**UGE1 (Bifunctional UDP-glucose 4-epimerase and UDP-xylose 4-epimerase 1), Arabidopsis thaliana [Q42605]**

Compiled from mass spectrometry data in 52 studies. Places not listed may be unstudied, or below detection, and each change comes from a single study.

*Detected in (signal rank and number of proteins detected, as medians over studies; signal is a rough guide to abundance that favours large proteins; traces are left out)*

  leaf epidermis [no. 1100 of 3700 (1 study)]
  seedling [no. 1200 of 3900 (18 studies, middle half 770 to 1600)]
  cell suspension culture [no. 1400 of 4800 (1 study)]
  whole plant [no. 1400 of 4600 (5 studies, 630 to 4100)]
  leaf epidermis (Arabidopsis thaliana with Fusarium graminearum) [no. 1300 of 3600 (1 study)]
  shoot [no. 1500 of 4400 (5 studies, 1400 to 3500)]
  mature pollen [no. 1600 of 3700 (1 study)]
  seed [no. 1900 of 4600 (2 studies, 590 to 3100)]
  leaf [no. 1500 of 2900 (8 studies, middle half 1400 to 1600)]
  cultured cells [no. 2000 of 5100 (2 studies, 1300 to 2700)]
  seedling (Arabidopsis thaliana with Actinacidiphila cocklensis) [no. 1400 of 2400 (1 study)]
  seedling (Arabidopsis thaliana with Actinacidiphila bryophytorum) [no. 1500 of 2400 (1 study)]
  root [no. 2400 of 5700 (6 studies, 1000 to 3700)]

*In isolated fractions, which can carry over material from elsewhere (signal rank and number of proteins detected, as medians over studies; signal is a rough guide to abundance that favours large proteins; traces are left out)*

  hypocotyl, cytosol [no. 220 of 2900 (1 study)]
  cotyledon, soluble fraction [no. 390 of 1800 (1 study)]
  cell suspension culture, soluble fraction [no. 1500 of 6000 (1 study)]

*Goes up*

  simultaneous copper and iron deficiency vs control — rosette leaves of hydroponically grown Arabidopsis thaliana Col-0 plants — 1.8-fold (n=4)
  pNHP1 line vs wild type — leaves of 28-day-old Arabidopsis thaliana plants — 2.8-fold (n=3)
  pNHP2 line vs wild type — leaves of 28-day-old Arabidopsis thaliana plants — 2.4-fold (n=3)
  lhy cca1 mutant vs wild type, both at 15 min twilight — rosettes of Arabidopsis thaliana Col-0 plants grown in 12 h light/12 h dark — 1.8-fold (n=4)
  lhy cca1 mutant vs wild type, both at 90 min twilight — rosettes of Arabidopsis thaliana Col-0 plants grown in 12 h light/12 h dark — 1.9-fold (n=4)
  imbibed (48 h) vs after-ripened seeds, monosomal fraction — seeds of Arabidopsis thaliana accession Col-0 — 6.9-fold (n=3)
  imbibed (48 h) vs after-ripened seeds, monosomal fraction — seeds of Arabidopsis thaliana accession Cvi-0 — 2.4-fold (n=3)
  150 mM NaCl for 2 days vs untreated, in Col-0 — seedlings of Arabidopsis thaliana Col-0 — 1.7-fold (n=3)
  var1-1 mutant vs wild type, under cold stress at 12 °C — whole Arabidopsis thaliana plants — 2.2-fold (n=3)
  carbon starvation vs control with carbon — Arabidopsis thaliana Col-0 plants — 4.2-fold (n=4)
  carbon starvation vs control with carbon, in atg5 knockout — Arabidopsis thaliana plants — 5.4-fold (n=4)
  carbon starvation vs control with carbon, in atg7 knockout — Arabidopsis thaliana plants — 6.3-fold (n=4)
  carbon starvation vs control with carbon, in atg8 nine-gene mutant — Arabidopsis thaliana plants — 6.2-fold (n=4)

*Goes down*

  Cvi-0 vs Col-0, imbibed seeds, monosomal fraction — seeds of Arabidopsis thaliana accession Cvi-0 vs seeds of Arabidopsis thaliana accession Col-0 — 2.9-fold (n=3)
  Cvi-0 vs Col-0, imbibed seeds, polysomal fraction — seeds of Arabidopsis thaliana accession Cvi-0 vs seeds of Arabidopsis thaliana accession Col-0 — 2.3-fold (n=3)
  72 h white light vs 0 h (etiolated) — whole seedlings of Arabidopsis thaliana Col-0 grown 3 days in the dark — 2.1-fold (n=3)
  96 h white light vs 0 h (etiolated) — whole seedlings of Arabidopsis thaliana Col-0 grown 3 days in the dark — 2.7-fold (n=3)
  nitrogen starvation vs control with nitrogen — Arabidopsis thaliana Col-0 plants — 1.9-fold (n=4)
  nitrogen starvation vs control with nitrogen, in atg5 knockout — Arabidopsis thaliana plants — 1.7-fold (n=4)
  nitrogen starvation vs control with nitrogen, in atg7 knockout — Arabidopsis thaliana plants — 1.7-fold (n=4)
  nitrogen starvation vs control with nitrogen, in atg8 nine-gene mutant — Arabidopsis thaliana plants — 1.6-fold (n=4)

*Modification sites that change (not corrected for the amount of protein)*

  K77 ubiquitination (K-ε-GG) (Q42605): dexamethasone (10 µM, 6 h, VND7 induction) vs mock, in VND7-VP16-GR line — 10-day-old Arabidopsis thaliana seedlings — 2-fold lower (n=4)